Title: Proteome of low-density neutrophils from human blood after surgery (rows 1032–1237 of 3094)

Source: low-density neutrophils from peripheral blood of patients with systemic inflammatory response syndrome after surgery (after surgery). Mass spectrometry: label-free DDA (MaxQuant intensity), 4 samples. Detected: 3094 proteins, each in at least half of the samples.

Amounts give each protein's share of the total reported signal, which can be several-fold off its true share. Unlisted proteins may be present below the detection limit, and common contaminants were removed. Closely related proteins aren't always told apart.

Leucine-rich repeat-containing protein 59 (LRRC59): 91 ppm; Serine/threonine-protein kinase TAO3 (TAOK3): 91 ppm; Vacuolar protein sorting-associated protein VTA1 homolog (VTA1): 91 ppm; Rootletin (CROCC): 91 ppm; RUN and FYVE domain-containing protein 1 (RUFY1): 90 ppm; Fatty acid synthase (FASN): 90 ppm; NHL repeat-containing protein 2 (NHLRC2): 90 ppm; Protein kinase C and casein kinase substrate in neurons protein 2 (PACSIN2): 90 ppm; DnaJ homolog subfamily C member 8 (DNAJC8): 90 ppm; Anoctamin-10 (ANO10): 90 ppm; Protein XRP2 (RP2): 90 ppm.
4-trimethylaminobutyraldehyde dehydrogenase (ALDH9A1): 90 ppm; BPTF-associated chromatin complex component 1 (BACC1): 89 ppm; High mobility group protein B3 (HMGB3): 89 ppm; Platelet factor 4 (PF4/PF4V1): 89 ppm; Caspase-1 (CASP1): 89 ppm; Inositol monophosphatase 1 (IMPA1): 89 ppm; CUGBP Elav-like family member 2 (CELF2): 89 ppm; Costars family protein ABRACL (ABRACL): 88 ppm; U6 snRNA-associated Sm-like protein LSm2 (LSM2): 88 ppm; Ubiquilin-1 (UBQLN1): 88 ppm; FACT complex subunit SSRP1 (SSRP1): 88 ppm.
eIF5-mimic protein 2 (BZW1): 88 ppm; Galactokinase (GALK1): 88 ppm; Dolichyl-diphosphooligosaccharide--protein glycosyltransferase subunit DAD1 (DAD1): 88 ppm; Guanine nucleotide-binding protein G(i) subunit alpha-3 (GNAI3): 88 ppm; Cleavage and polyadenylation specificity factor subunit 5 (NUDT21): 88 ppm; Pantetheinase (VNN1): 87 ppm; cAMP-dependent protein kinase type II-alpha regulatory subunit (PRKAR2A): 87 ppm; Ras suppressor protein 1 (RSU1): 87 ppm; Lactoylglutathione lyase (GLO1): 87 ppm; Nucleolar protein 56 (NOP56): 87 ppm; Serine-threonine kinase receptor-associated protein (STRAP): 87 ppm.
Adenosine deaminase 2 (ADA2): 86 ppm; Large ribosomal subunit protein uL6 (RPL9): 86 ppm; Muscleblind-like protein 1 (MBNL1): 86 ppm, detected in 3 of 4; Elongin-C (ELOC): 86 ppm; Paraspeckle component 1 (PSPC1): 86 ppm; G protein-coupled receptor kinase 6 (GRK6): 86 ppm; Fumarate hydratase, mitochondrial (FH): 86 ppm; Splicing factor U2AF 35 kDa subunit (U2AF1/U2AF1L4): 86 ppm; Superoxide dismutase [Mn], mitochondrial (SOD2): 86 ppm; Malectin (MLEC): 85 ppm; Deoxyribose-phosphate aldolase (DERA): 85 ppm.
Small COPII coat GTPase SAR1A (SAR1A): 85 ppm; Rho GTPase-activating protein 9 (ARHGAP9): 85 ppm; ATP synthase peripheral stalk subunit b, mitochondrial (ATP5PB): 85 ppm, detected in 3 of 4; UMP-CMP kinase (CMPK1): 85 ppm; Multifunctional protein CAD (CAD): 85 ppm; S-adenosylhomocysteine hydrolase-like protein 1 (AHCYL1/AHCYL2): 84 ppm; Serpin B9 (SERPINB9): 84 ppm; COP9 signalosome complex subunit 4 (COPS4): 84 ppm; Cell division cycle and apoptosis regulator protein 1 (CCAR1): 83 ppm; Sorting nexin-6 (SNX6): 83 ppm; Protein transport protein Sec24C (SEC24C): 83 ppm.
Heterogeneous nuclear ribonucleoprotein H2 (HNRNPH2): 83 ppm; Phenylalanine--tRNA ligase beta subunit (FARSB): 83 ppm; Immunoglobulin heavy constant gamma 1 (IGHG1): 83 ppm; Sulfotransferase 1A1 (SULT1A1/SULT1A2/SULT1A4/…): 83 ppm; Fibrinogen gamma chain (FGG): 83 ppm, detected in 3 of 4; Protein FAM98B (FAM98B): 83 ppm; Ubiquitin-like-conjugating enzyme ATG3 (ATG3): 82 ppm; Dual specificity mitogen-activated protein kinase kinase 2 (MAP2K2): 82 ppm; Serine/threonine-protein phosphatase 6 regulatory ankyrin repeat subunit B (ANKRD44): 82 ppm; ER degradation-enhancing alpha-mannosidase-like protein 1 (EDEM1): 82 ppm; Histidine--tRNA ligase, cytoplasmic (HARS1/HARS2): 81 ppm.
Glycerol-3-phosphate phosphatase (PGP): 81 ppm; Core-binding factor subunit beta (CBFB): 81 ppm; Actin-binding protein WASF2 (WASF2): 81 ppm; Ribose-phosphate pyrophosphokinase 2 (PRPS2): 81 ppm; Calcium-binding protein 39 (CAB39): 81 ppm; Mitogen-activated protein kinase 15 (MAPK15): 81 ppm; GMP synthase [glutamine-hydrolyzing] (GMPS): 81 ppm; Differentially expressed in FDCP 6 homolog (DEF6): 80 ppm; Platelet basic protein (PPBP): 80 ppm; Xaa-Pro aminopeptidase 1 (XPNPEP1): 80 ppm; Proline-serine-threonine phosphatase-interacting protein 2 (PSTPIP2): 80 ppm.
Nucleolar protein 58 (NOP58): 80 ppm; Enhancer of rudimentary homolog (ERH): 80 ppm; Tubulin beta-8 chain (TUBB8/TUBB8B): 80 ppm; Cytoplasmic dynein 1 light intermediate chain 1 (DYNC1LI1): 79 ppm; Coatomer subunit gamma-2 (COPG2): 79 ppm; Cytochrome b5 type B (CYB5B): 79 ppm; Mannose-1-phosphate guanylyltransferase catalytic subunit beta (GMPPB): 79 ppm; Vesicle-associated membrane protein 7 (VAMP7): 79 ppm; C-type lectin domain family 12 member A (CLEC12A): 78 ppm; Glyoxylate reductase/hydroxypyruvate reductase (GRHPR): 78 ppm; Nucleosome assembly protein 1-like 4 (NAP1L4): 78 ppm.
Vacuolar protein sorting-associated protein 29 (VPS29): 78 ppm; Oxysterol-binding protein-related protein 8 (OSBPL8): 78 ppm; Ras-related protein Rap-2c (RAP2C): 78 ppm; Tyrosine-protein kinase Lyn (LYN): 78 ppm; Serine/threonine-protein phosphatase 2A 56 kDa regulatory subunit alpha isoform (PPP2R5A): 78 ppm; Myristoylated alanine-rich C-kinase substrate (MARCKS): 78 ppm; Secretory carrier-associated membrane protein 2 (SCAMP2): 78 ppm; Charged multivesicular body protein 4b (CHMP4B): 77 ppm; Caspase-3 (CASP3): 77 ppm; Switch-associated protein 70 (SWAP70): 77 ppm; Crk-like protein (CRKL): 77 ppm.
Apoptosis inhibitor 5 (API5): 77 ppm; Small nuclear ribonucleoprotein G (SNRPG/SNRPGP15): 76 ppm, detected in 3 of 4; Platelet-activating factor acetylhydrolase IB subunit alpha2 (PAFAH1B2): 76 ppm; Phosphatidylinositol 5-phosphate 4-kinase type-2 alpha (PIP4K2A): 76 ppm; ATP-dependent RNA helicase DDX19B (DDX19B/DDX19A): 76 ppm; Signal recognition particle receptor subunit alpha (SRPRA): 76 ppm; Sorting nexin-5 (SNX5): 76 ppm; D-3-phosphoglycerate dehydrogenase (PHGDH): 76 ppm; Glucosamine-6-phosphate deaminase 1 (GNPDA1): 76 ppm; Splicing factor 1 (SF1): 76 ppm; FYVE, RhoGEF and PH domain-containing protein 3 (FGD3): 76 ppm.
Signal recognition particle subunit SRP68 (SRP68): 76 ppm; Ran GTPase-activating protein 1 (RANGAP1): 76 ppm; Nuclear transport factor 2 (NUTF2): 75 ppm; Serine/threonine-protein phosphatase 2A activator (PTPA): 75 ppm; Signal recognition particle subunit SRP54 (SRP54): 75 ppm; GMP reductase 2 (GMPR2): 75 ppm; U5 small nuclear ribonucleoprotein 40 kDa protein (SNRNP40): 75 ppm; 17S U2 SnRNP complex component HTATSF1 (HTATSF1): 75 ppm; Methionine--tRNA ligase, cytoplasmic (MARS1): 74 ppm; Adhesion G protein-coupled receptor G3 (ADGRG3): 74 ppm; Vacuolar protein sorting-associated protein 26B (VPS26B): 74 ppm.
CD177 antigen (CD177): 74 ppm; Tropomyosin alpha-4 chain (TPM4): 74 ppm; Protein SGT1 homolog (SUGT1): 74 ppm; Terminal uridylyltransferase 7 (TUT7): 73 ppm; Serine/arginine-rich splicing factor 9 (SRSF9): 73 ppm; Scaffold attachment factor B1 (SAFB): 73 ppm; Proteolipid protein 2 (PLP2): 73 ppm; Nucleobindin-1 (NUCB1): 73 ppm; Importin-7 (IPO7): 73 ppm; Thymosin beta-4 (TMSB4X): 73 ppm, detected in 2 of 4; Protein NDRG1 (NDRG1): 73 ppm.
Protein transport protein Sec61 subunit alpha isoform 1 (SEC61A1): 73 ppm; Alpha-galactosidase A (GLA): 72 ppm; NADH dehydrogenase [ubiquinone] flavoprotein 1, mitochondrial (NDUFV1): 72 ppm; Ras-related protein Rab-5B (RAB5B): 72 ppm; Ras-related protein Rab-8A (RAB8A): 72 ppm; GDP-L-fucose synthase (GFUS): 72 ppm; Signal peptidase complex subunit 1 (SPCS1): 72 ppm; Glycogen phosphorylase, brain form (PYGB): 72 ppm; Ras-related protein Rap-1A (RAP1A): 71 ppm; E3 ubiquitin-protein ligase CBL (CBL): 71 ppm; Interferon-induced, double-stranded RNA-activated protein kinase (EIF2AK2): 71 ppm.
Monocarboxylate transporter 4 (SLC16A3): 71 ppm; RNA-binding protein 25 (RBM25): 71 ppm; Paxillin (PXN): 71 ppm; E3 UFM1-protein ligase 1 (UFL1): 71 ppm; DnaJ homolog subfamily C member 3 (DNAJC3): 71 ppm; Aldehyde dehydrogenase family 3 member B1 (ALDH3B1): 70 ppm; NSFL1 cofactor p47 (NSFL1C): 70 ppm; Gamma-parvin (PARVG): 70 ppm; Syntaxin-7 (STX7): 70 ppm; Destrin (DSTN): 70 ppm; Thiosulfate:glutathione sulfurtransferase (TSTD1): 70 ppm.
Vacuolar protein sorting-associated protein 16 homolog (VPS16): 69 ppm; RNA-binding protein 39 (RBM39): 69 ppm; Thyroid hormone receptor-associated protein 3 (THRAP3): 69 ppm; Basigin (BSG): 69 ppm; Ubiquitin carboxyl-terminal hydrolase isozyme L3 (UCHL3): 69 ppm; Anthrax toxin receptor 2 (ANTXR2): 69 ppm; Methionine aminopeptidase 2 (METAP2): 68 ppm; Translocon-associated protein subunit delta (SSR4): 68 ppm; Eukaryotic peptide chain release factor GTP-binding subunit ERF3A (GSPT1/GSPT2): 68 ppm; Selenide, water dikinase 1 (SEPHS1): 68 ppm; Phosphoinositide 3-kinase adapter protein 1 (PIK3AP1): 68 ppm.
Leucyl-cystinyl aminopeptidase (LNPEP): 68 ppm; Guanine nucleotide-binding protein G(I)/G(S)/G(O) subunit gamma-5 (GNG5): 68 ppm; DnaJ homolog subfamily C member 5 (DNAJC5): 68 ppm, detected in 3 of 4; Leukocyte immunoglobulin-like receptor subfamily B member 2 (LILRB2): 67 ppm; Myeloid-associated differentiation marker (MYADM): 67 ppm; Beta-arrestin-1 (ARRB1): 67 ppm; Acyl-CoA-binding protein (DBI): 66 ppm, detected in 3 of 4; Guanine nucleotide-binding protein G(I)/G(S)/G(O) subunit gamma-2 (GNG2): 66 ppm; rRNA 2'-O-methyltransferase fibrillarin (FBL): 66 ppm; Immunoglobulin superfamily member 2 (CD101): 66 ppm; Sorting nexin-2 (SNX2): 66 ppm.
Protein phosphatase 1A (PPM1A): 66 ppm; Programmed cell death protein 10 (PDCD10): 65 ppm; Kinectin (KTN1): 65 ppm; Ribonucleoside-diphosphate reductase large subunit (RRM1): 65 ppm; Prefoldin subunit 3 (VBP1): 64 ppm; Eukaryotic translation initiation factor 1A, X-chromosomal (EIF1AX/EIF1AY): 64 ppm; E3 SUMO-protein ligase RanBP2 (RANBP2): 64 ppm; Ras-related protein Rap-2b (RAP2B): 64 ppm; Eukaryotic translation initiation factor 3 subunit K (EIF3K): 64 ppm; ATP synthase F(1) complex subunit delta, mitochondrial (ATP5F1D): 64 ppm; Sec1 family domain-containing protein 1 (SCFD1): 63 ppm.
Septin-2 (SEPTIN2): 63 ppm; RNA transcription, translation and transport factor protein (RTRAF): 63 ppm; Putative protein-lysine deacylase ABHD14B (ABHD14B): 63 ppm; AP-1 complex subunit mu-1 (AP1M1): 63 ppm; NAD kinase (NADK): 63 ppm; Coronin-1B (CORO1B): 63 ppm; Hydroxyacylglutathione hydrolase, mitochondrial (HAGH): 63 ppm; ATP-dependent RNA helicase DDX42 (DDX42): 63 ppm; Signal peptidase complex subunit 2 (SPCS2): 62 ppm; Putative heat shock protein HSP 90-beta 2 (HSP90AB2P): 62 ppm; Cohesin subunit SA-2 (STAG2): 62 ppm.
Ragulator complex protein LAMTOR2 (LAMTOR2): 62 ppm; Transformer-2 protein homolog beta (TRA2B): 62 ppm; Eukaryotic translation initiation factor 4 gamma 2 (EIF4G2): 62 ppm; Heme-binding protein 1 (HEBP1): 62 ppm; Properdin (CFP): 62 ppm; Signal peptidase complex subunit 3 (SPCS3): 62 ppm; Cystatin-B (CSTB): 62 ppm; SUMO-activating enzyme subunit 1 (SAE1): 61 ppm.